## Human high-grade serous ovarian cancer cells: stem-enriched 3D spheres versus adherent 2D cultures (rows 1–285 of 571)

Primary tumour cells from the ascites of women with untreated high-grade serous ovarian carcinoma were grown either attached to plastic or as spheres under non-adherent conditions. Sphere formation selects for cells that resist anoikis and is used to enrich cancer stem-like cells. The spheres were grown in a serum-free medium supplemented with EGF, FGF2, insulin, hydrocortisone, heparin and B27. Each patient's culture was measured in both conditions, so comparisons are paired within individuals.

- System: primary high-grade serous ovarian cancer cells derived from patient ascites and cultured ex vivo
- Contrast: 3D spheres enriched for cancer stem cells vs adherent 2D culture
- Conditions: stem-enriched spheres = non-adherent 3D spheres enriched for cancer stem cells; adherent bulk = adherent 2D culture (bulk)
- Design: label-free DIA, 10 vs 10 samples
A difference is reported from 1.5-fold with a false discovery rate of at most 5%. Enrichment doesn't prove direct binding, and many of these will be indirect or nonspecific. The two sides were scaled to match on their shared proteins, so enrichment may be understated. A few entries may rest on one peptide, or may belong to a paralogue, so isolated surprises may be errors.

Of 6568 proteins compared, 571 were enriched.

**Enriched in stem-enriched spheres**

| Gene name | Protein name | Factor |
| --- | --- | --- |
| GPNMB | Transmembrane glycoprotein NMB | 28-fold |
| CHI3L1 | Chitinase-3-like protein 1 | 9.1-fold |
| CTSO | Cathepsin O | 7.7-fold |
| FAP | Prolyl endopeptidase FAP | 7.6-fold |
| NUPR1 | Nuclear protein 1 | 6.9-fold |
| CTSH | Pro-cathepsin H | 6.8-fold |
| DPP4 | Dipeptidyl peptidase 4 | 6.1-fold |
| GNS | N-acetylglucosamine-6-sulfatase | 6-fold |
| CRABP2 | Cellular retinoic acid-binding protein 2 | 5.9-fold |
| GM2A | Ganglioside GM2 activator | 5.9-fold |
| GAA | Lysosomal alpha-glucosidase | 5.6-fold |
| KCTD12 | BTB/POZ domain-containing protein KCTD12 | 5.5-fold |
| APOD | Apolipoprotein D | 5.4-fold |
| NAGLU | Alpha-N-acetylglucosaminidase | 5.4-fold |
| CTBS | Di-N-acetylchitobiase | 5.4-fold |
| EVI2B | Protein EVI2B | 5.3-fold |
| CPQ | Carboxypeptidase Q | 5.3-fold |
| ASAH1 | Acid ceramidase | 5.1-fold |
| HEXA | Beta-hexosaminidase subunit alpha | 5-fold |
| DPP7 | Dipeptidyl peptidase 2 | 5-fold |
| TPP1 | Tripeptidyl-peptidase 1 | 5-fold |
| EPDR1 | Mammalian ependymin-related protein 1 | 4.9-fold |
| GLB1 | Beta-galactosidase | 4.9-fold |
| ARSA | Arylsulfatase A | 4.9-fold |
| NDRG2 | Protein NDRG2 | 4.8-fold |
| PLAT | Tissue-type plasminogen activator | 4.8-fold |
| NAGA | Alpha-N-acetylgalactosaminidase | 4.8-fold |
| SGSH | N-sulphoglucosamine sulphohydrolase | 4.7-fold |
| CTSB | Cathepsin B | 4.7-fold |
| HMGA2 | High mobility group protein HMGI-C | 4.6-fold |
| FRRS1 | Ferric-chelate reductase 1 | 4.6-fold |
| WDR45B | WD repeat domain phosphoinositide-interacting protein 3 | 4.6-fold |
| HEXB | Beta-hexosaminidase subunit beta | 4.6-fold |
| CPVL | Probable serine carboxypeptidase CPVL | 4.5-fold |
| PLBD2 | Putative phospholipase B-like 2 | 4.5-fold |
| KLHL2 | Kelch-like protein 2 | 4.2-fold |
| SLC36A1 | Proton-coupled amino acid transporter 1 | 4.2-fold |
| GLRX2 | Glutaredoxin-2, mitochondrial | 4.2-fold |
| FAH | Fumarylacetoacetase | 4.2-fold |
| RGS3 | Regulator of G-protein signaling 3 | 4.1-fold |
| GUSB | Beta-glucuronidase | 4.1-fold |
| CTSC | Dipeptidyl peptidase 1 | 4.1-fold |
| PRCP | Lysosomal Pro-X carboxypeptidase | 4-fold |
| NHLRC3 | NHL repeat-containing protein 3 | 4-fold |
| PTGDS | Prostaglandin-H2 D-isomerase | 4-fold |
| LGALS3BP | Galectin-3-binding protein | 4-fold |
| LRMDA | Leucine-rich melanocyte differentiation-associated protein | 3.9-fold |
| GALM | Galactose mutarotase | 3.9-fold |
| LAMP1 | Lysosome-associated membrane glycoprotein 1 | 3.9-fold |
| ARMC9 | LisH domain-containing protein ARMC9 | 3.8-fold |
| DCLK1 | Serine/threonine-protein kinase DCLK1 | 3.8-fold |
| AGA | N(4)-(beta-N-acetylglucosaminyl)-L-asparaginase | 3.8-fold |
| SMCR8 | Guanine nucleotide exchange protein SMCR8 | 3.8-fold |
| SIAE | Sialate O-acetylesterase | 3.7-fold |
| FUCA1 | Tissue alpha-L-fucosidase | 3.7-fold |
| HSPB6 | Heat shock protein beta-6 | 3.7-fold |
| IDUA | Alpha-L-iduronidase | 3.7-fold |
| APOE | Apolipoprotein E | 3.6-fold |
| P2RX4 | P2X purinoceptor 4 | 3.6-fold |
| ARSB | Arylsulfatase B | 3.6-fold |
| SLC17A5 | Sialin | 3.5-fold |
| TOPBP1 | DNA topoisomerase 2-binding protein 1 | 3.5-fold |
| GALNS | N-acetylgalactosamine-6-sulfatase | 3.5-fold |
| HTRA1 | Serine protease HTRA1 | 3.4-fold |
| CTSL | Procathepsin L | 3.4-fold |
| MANBA | Beta-mannosidase | 3.3-fold |
| ISYNA1 | Inositol-3-phosphate synthase 1 | 3.2-fold |
| ECM1 | Extracellular matrix protein 1 | 3.2-fold |
| DES | Desmin | 3.2-fold |
| ACP2 | Lysosomal acid phosphatase | 3.2-fold |
| SCARB2 | Lysosome membrane protein 2 | 3.2-fold |
| MDP1 | Magnesium-dependent phosphatase 1 | 3.2-fold |
| VAT1 | Synaptic vesicle membrane protein VAT-1 homolog | 3.2-fold |
| SLC2A13 | Proton myo-inositol cotransporter | 3.1-fold |
| PLA2G15 | Lysosomal phospholipase A and acyltransferase | 3.1-fold |
| CTF1 | Cardiotrophin-1 | 3.1-fold |
| FUCA2 | Plasma alpha-L-fucosidase | 3.1-fold |
| GGH | Gamma-glutamyl hydrolase | 3-fold |
| TSC22D2 | TSC22 domain family protein 2 | 3-fold |
| RNASET2 | Ribonuclease T2 | 3-fold |
| GNG2 | Guanine nucleotide-binding protein G(I)/G(S)/G(O) subunit gamma-2 | 3-fold |
| COA1 | Cytochrome c oxidase assembly factor 1 homolog | 2.9-fold |
| STOM | Stomatin | 2.9-fold |
| LAMP2 | Lysosome-associated membrane glycoprotein 2 | 2.9-fold |
| MAN2B1 | Lysosomal alpha-mannosidase | 2.9-fold |
| GALC | Galactocerebrosidase | 2.9-fold |
| GLMP | Glycosylated lysosomal membrane protein | 2.9-fold |
| CDKN2A | Cyclin-dependent kinase inhibitor 2A | 2.9-fold |
| CTSD | Cathepsin D | 2.9-fold |
| DDAH2 | Putative hydrolase DDAH2 | 2.9-fold |
| FABP3 | Fatty acid-binding protein, heart | 2.9-fold |
| COL18A1 | Collagen alpha-1(XVIII) chain | 2.8-fold |
| MAN2B2 | Epididymis-specific alpha-mannosidase | 2.8-fold |
| TMEM256 | Transmembrane protein 256 | 2.8-fold |
| GMCL1 | Germ cell-less protein-like 1 | 2.8-fold |
| CYGB | Cytoglobin | 2.8-fold |
| SMPDL3A | Cyclic GMP-AMP phosphodiesterase SMPDL3A | 2.8-fold |
| STK17B | Serine/threonine-protein kinase 17B | 2.8-fold |
| KHDRBS3 | KH domain-containing, RNA-binding, signal transduction-associated protein 3 | 2.7-fold |
| RSBN1 | Lysine-specific demethylase 9 | 2.7-fold |
| NPC1 | NPC intracellular cholesterol transporter 1 | 2.7-fold |
| SYT7 | Synaptotagmin-7 | 2.7-fold |
| CLIC2 | Chloride intracellular channel protein 2 | 2.7-fold |
| TMT1A | Thiol S-methyltransferase TMT1A | 2.6-fold |
| SLC27A3 | Long-chain fatty acid transport protein 3 | 2.6-fold |
| PIP4P1 | Type 1 phosphatidylinositol 4,5-bisphosphate 4-phosphatase | 2.6-fold |
| CTSA | Lysosomal protective protein | 2.6-fold |
| UAP1L1 | UDP-N-acetylhexosamine pyrophosphorylase-like protein 1 | 2.6-fold |
| CD63 | CD63 antigen | 2.6-fold |
| REPS2 | RalBP1-associated Eps domain-containing protein 2 | 2.6-fold |
| FBLN1 | Fibulin-1 | 2.6-fold |
| GNPDA1 | Glucosamine-6-phosphate deaminase 1 | 2.6-fold |
| GSN | Gelsolin | 2.6-fold |
| TMEM63A | Mechanosensitive cation channel TMEM63A | 2.5-fold |
| RAB27B | Ras-related protein Rab-27B | 2.5-fold |
| SCPEP1 | Retinoid-inducible serine carboxypeptidase | 2.5-fold |
| FN1 | Fibronectin | 2.5-fold |
| CDKN2B | Cyclin-dependent kinase 4 inhibitor B | 2.5-fold |
| H1-0 | Histone H1.0 | 2.5-fold |
| ATG4C | Cysteine protease ATG4C | 2.5-fold |
| GAP43 | Neuromodulin | 2.5-fold |
| PSAP | Prosaposin | 2.5-fold |
| SPPL2A | Signal peptide peptidase-like 2A | 2.5-fold |
| KLHL4 | Kelch-like protein 4 | 2.5-fold |
| PNPLA4 | Patatin-like phospholipase domain-containing protein 4 | 2.5-fold |
| DAP | Death-associated protein 1 | 2.4-fold |
| ADGRG2 | Adhesion G-protein coupled receptor G2 | 2.4-fold |
| SLC12A9 | Solute carrier family 12 member 9 | 2.4-fold |
| TLR3 | Toll-like receptor 3 | 2.4-fold |
| SNX18 | Sorting nexin-18 | 2.4-fold |
| FAM180A | Protein FAM180A | 2.4-fold |
| S100A13 | Protein S100-A13 | 2.4-fold |
| GPR143 | G-protein coupled receptor 143 | 2.4-fold |
| LIPA | Lysosomal acid lipase/cholesteryl ester hydrolase | 2.4-fold |
| SSC5D | Soluble scavenger receptor cysteine-rich domain-containing protein SSC5D | 2.4-fold |
| IDS | Iduronate 2-sulfatase | 2.4-fold |
| CKB | Creatine kinase B-type | 2.4-fold |
| PHLDA1 | Pleckstrin homology-like domain family A member 1 | 2.4-fold |
| DNASE2 | Deoxyribonuclease-2-alpha | 2.3-fold |
| NPC2 | NPC intracellular cholesterol transporter 2 | 2.3-fold |
| MMP2 | 72 kDa type IV collagenase | 2.3-fold |
| SFXN3 | Sideroflexin-3 | 2.3-fold |
| AUH | Methylglutaconyl-CoA hydratase, mitochondrial | 2.3-fold |
| CLN5 | Bis(monoacylglycero)phosphate synthase CLN5 | 2.3-fold |
| TGFB3 | Transforming growth factor beta-3 proprotein | 2.3-fold |
| INTS6L | Integrator complex subunit 6-like | 2.3-fold |
| ABCD4 | Lysosomal cobalamin transporter ABCD4 | 2.3-fold |
| LGMN | Legumain | 2.3-fold |
| ABRACL | Costars family protein ABRACL | 2.3-fold |
| SNX9 | Sorting nexin-9 | 2.3-fold |
| SMPDL3B | Acid sphingomyelinase-like phosphodiesterase 3b | 2.3-fold |
| LTBP2 | Latent-transforming growth factor beta-binding protein 2 | 2.3-fold |
| GLOD4 | Glyoxalase domain-containing protein 4 | 2.2-fold |
| FIG4 | Polyphosphoinositide phosphatase | 2.2-fold |
| CAMK2D | Calcium/calmodulin-dependent protein kinase type II subunit delta | 2.2-fold |
| ATP6V1B1 | V-type proton ATPase subunit B, kidney isoform | 2.2-fold |
| PSAT1 | Phosphoserine aminotransferase | 2.2-fold |
| KANK2 | KN motif and ankyrin repeat domain-containing protein 2 | 2.2-fold |
| CYP3A7 | Cytochrome P450 3A7 | 2.2-fold |
| ASS1 | Argininosuccinate synthase | 2.2-fold |
| LAMTOR5 | Ragulator complex protein LAMTOR5 | 2.2-fold |
| HNMT | Histamine N-methyltransferase | 2.2-fold |
| LGALS3 | Galectin-3 | 2.2-fold |
| RBP1 | Retinol-binding protein 1 | 2.2-fold |
| CSTB | Cystatin-B | 2.2-fold |
| RMDN2 | Regulator of microtubule dynamics protein 2 | 2.2-fold |
| PRKCB | Protein kinase C beta type | 2.2-fold |
| SZT2 | KICSTOR complex protein SZT2 | 2.2-fold |
| CTSF | Cathepsin F | 2.1-fold |
| ITGA1 | Integrin alpha-1 | 2.1-fold |
| LYPLAL1 | Lysophospholipase-like protein 1 | 2.1-fold |
| PGLS | 6-phosphogluconolactonase | 2.1-fold |
| OMA1 | Metalloendopeptidase OMA1, mitochondrial | 2.1-fold |
| AP3M2 | AP-3 complex subunit mu-2 | 2.1-fold |
| GLA | Alpha-galactosidase A | 2.1-fold |
| ABHD14B | Putative protein-lysine deacylase ABHD14B | 2.1-fold |
| TTC39B | Tetratricopeptide repeat protein 39B | 2.1-fold |
| LACC1 | Purine nucleoside phosphorylase LACC1 | 2.1-fold |
| SOD2 | Superoxide dismutase [Mn], mitochondrial | 2.1-fold |
| OXR1 | Oxidation resistance protein 1 | 2.1-fold |
| PLEKHF1 | Pleckstrin homology domain-containing family F member 1 | 2.1-fold |
| ANTXR2 | Anthrax toxin receptor 2 | 2.1-fold |
| GPX4 | Phospholipid hydroperoxide glutathione peroxidase GPX4 | 2.1-fold |
| MACROH2A2 | Core histone macro-H2A.2 | 2.1-fold |
| ATP6V1A | V-type proton ATPase catalytic subunit A | 2.1-fold |
| PC | Pyruvate carboxylase, mitochondrial | 2.1-fold |
| ANPEP | Aminopeptidase N | 2.1-fold |
| VPS13C | Intermembrane lipid transfer protein VPS13C | 2-fold |
| COL6A2 | Collagen alpha-2(VI) chain | 2-fold |
| ARL8B | ADP-ribosylation factor-like protein 8B | 2-fold |
| MTCH2 | Mitochondrial carrier homolog 2 | 2-fold |
| CUTC | Copper homeostasis protein cutC homolog | 2-fold |
| ISOC2 | Isochorismatase domain-containing protein 2 | 2-fold |
| SERPINI1 | Neuroserpin | 2-fold |
| MFGE8 | Lactadherin | 2-fold |
| AMDHD2 | N-acetylglucosamine-6-phosphate deacetylase | 2-fold |
| SELENBP1 | Methanethiol oxidase | 2-fold |
| PHPT1 | 14 kDa phosphohistidine phosphatase | 2-fold |
| ATP6V1D | V-type proton ATPase subunit D | 2-fold |
| PLPP1 | Phospholipid phosphatase 1 | 2-fold |
| ENOPH1 | Enolase-phosphatase E1 | 2-fold |
| TNFAIP8L3 | Tumor necrosis factor alpha-induced protein 8-like protein 3 | 2-fold |
| WLS | Protein wntless homolog | 2-fold |
| LAMTOR4 | Ragulator complex protein LAMTOR4 | 2-fold |
| ATP6V1B2 | V-type proton ATPase subunit B, brain isoform | 2-fold |
| LMNA | Prelamin-A/C | 2-fold |
| ARSK | Arylsulfatase K | 2-fold |
| ACOT13 | Acyl-coenzyme A thioesterase 13 | 2-fold |
| HIBADH | 3-hydroxyisobutyrate dehydrogenase, mitochondrial | 2-fold |
| ATP6V1E1 | V-type proton ATPase subunit E 1 | 2-fold |
| COL1A1 | Collagen alpha-1(I) chain | 2-fold |
| AKR1A1 | Aldo-keto reductase family 1 member A1 | 2-fold |
| ACADM | Medium-chain specific acyl-CoA dehydrogenase, mitochondrial | 2-fold |
| ACP3 | Prostatic acid phosphatase | 2-fold |
| CTSZ | Cathepsin Z | 2-fold |
| SOD1 | Superoxide dismutase [Cu-Zn] | 2-fold |
| PRKG1 | cGMP-dependent protein kinase 1 | 2-fold |
| MAP3K6 | Mitogen-activated protein kinase kinase kinase 6 | 2-fold |
| RRAGC | Ras-related GTP-binding protein C | 2-fold |
| PEBP1 | Phosphatidylethanolamine-binding protein 1 | 2-fold |
| SH3BGRL | Adapter SH3BGRL | 2-fold |
| TMEM161A | Transmembrane protein 161A | 2-fold |
| ITGB2/ITGB7 | Integrin beta-2 | 2-fold |
| TMEM65 | Transmembrane protein 65 | 2-fold |
| PTGR2 | Prostaglandin reductase 2 | 2-fold |
| CLEC11A | C-type lectin domain family 11 member A | 1.9-fold |
| DOCK11 | Dedicator of cytokinesis protein 11 | 1.9-fold |
| GSR | Glutathione reductase, mitochondrial | 1.9-fold |
| HADHA | Trifunctional enzyme subunit alpha, mitochondrial | 1.9-fold |
| RBBP9 | Serine hydrolase RBBP9 | 1.9-fold |
| SNCA | Alpha-synuclein | 1.9-fold |
| ANXA4 | Annexin A4 | 1.9-fold |
| NME3 | Nucleoside diphosphate kinase 3 | 1.9-fold |
| MMP14 | Matrix metalloproteinase-14 | 1.9-fold |
| PLCD1 | 1-phosphatidylinositol 4,5-bisphosphate phosphodiesterase delta-1 | 1.9-fold |
| TMSB4X | Thymosin beta-4 | 1.9-fold |
| HSPA12B | Heat shock 70 kDa protein 12B | 1.9-fold |
| HMGN3 | High mobility group nucleosome-binding domain-containing protein 3 | 1.9-fold |
| TIMM21 | Mitochondrial import inner membrane translocase subunit Tim21 | 1.9-fold |
| RNF13 | E3 ubiquitin-protein ligase RNF13 | 1.9-fold |
| NNT | NAD(P) transhydrogenase, mitochondrial | 1.9-fold |
| CYP27A1 | Sterol 26-hydroxylase, mitochondrial | 1.9-fold |
| CARD19 | Caspase recruitment domain-containing protein 19 | 1.9-fold |
| ARL8A | ADP-ribosylation factor-like protein 8A | 1.9-fold |
| ATP6V1G1 | V-type proton ATPase subunit G 1 | 1.9-fold |
| PCCB | Propionyl-CoA carboxylase beta chain, mitochondrial | 1.9-fold |
| TPK1 | Thiamine pyrophosphokinase 1 | 1.9-fold |
| GDAP2 | Ganglioside-induced differentiation-associated protein 2 | 1.9-fold |
| HADHB | Trifunctional enzyme subunit beta, mitochondrial | 1.9-fold |
| SERPINE1 | Plasminogen activator inhibitor 1 | 1.9-fold |
| PGGT1B | Geranylgeranyl transferase type-1 subunit beta | 1.9-fold |
| LAMTOR3 | Ragulator complex protein LAMTOR3 | 1.9-fold |
| C11orf54 | Ester hydrolase C11orf54 | 1.9-fold |
| DGLUCY | D-glutamate cyclase, mitochondrial | 1.9-fold |
| SELENOH | Selenoprotein H | 1.9-fold |
| IFI16 | Gamma-interferon-inducible protein 16 | 1.9-fold |
| OR5V1 | Olfactory receptor 5V1 | 1.9-fold |
| LIX1L | LIX1-like protein | 1.9-fold |
| ALDH1L2 | Mitochondrial 10-formyltetrahydrofolate dehydrogenase | 1.9-fold |
| CRY2 | Cryptochrome-2 | 1.9-fold |
| ENDOD1 | Endonuclease domain-containing 1 protein | 1.9-fold |
| FUT11 | GDP-fucose protein O-fucosyltransferase 4 | 1.9-fold |
| WHRN | Whirlin | 1.9-fold |
| SPNS1 | Protein spinster homolog 1 | 1.9-fold |
| MPG | DNA-3-methyladenine glycosylase | 1.9-fold |
| ABCB6 | ATP-binding cassette sub-family B member 6 | 1.9-fold |
| GPC4 | Glypican-4 | 1.9-fold |
| PI4K2A | Phosphatidylinositol 4-kinase type 2-alpha | 1.9-fold |
| SCLY | Selenocysteine lyase | 1.9-fold |
| ATOX1 | Copper transport protein ATOX1 | 1.9-fold |
| S100A6 | Protein S100-A6 | 1.9-fold |
| COA7 | Cytochrome c oxidase assembly factor 7 | 1.8-fold |
| DEPTOR | DEP domain-containing mTOR-interacting protein | 1.8-fold |
| COL6A3 | Collagen alpha-3(VI) chain | 1.8-fold |
| SPG21 | Maspardin | 1.8-fold |
| LHPP | Phospholysine phosphohistidine inorganic pyrophosphate phosphatase | 1.8-fold |
| LAMTOR2 | Ragulator complex protein LAMTOR2 | 1.8-fold |
| ADA | Adenosine deaminase | 1.8-fold |
| DCXR | L-xylulose reductase | 1.8-fold |
| PEPD | Xaa-Pro dipeptidase | 1.8-fold |
| FKBP7 | Peptidyl-prolyl cis-trans isomerase FKBP7 | 1.8-fold |
| AIFM1 | Apoptosis-inducing factor 1, mitochondrial | 1.8-fold |
| LMBRD1 | Lysosomal cobalamin transport escort protein LMBD1 | 1.8-fold |

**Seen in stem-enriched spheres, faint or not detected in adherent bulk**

| Gene name | Name | Replicates detected |
| --- | --- | --- |
| PPARD | Peroxisome proliferator-activated receptor delta | 8/10 |
| TDO2 | Tryptophan 2,3-dioxygenase | 10/10 |

Many of the proteins higher in spheres are lysosomal hydrolases, including cathepsins O, H and D, tripeptidyl-peptidase 1, acid ceramidase, beta-hexosaminidase A, beta-galactosidase and arylsulfatase A. GPNMB rises most strongly, and CHI3L1 is also strongly increased. Because spheres were grown in a different, growth-factor and hydrocortisone-containing medium, some changes may reflect culture conditions rather than stemness itself; glucocorticoid-inducible proteins such as TDO2 are one example.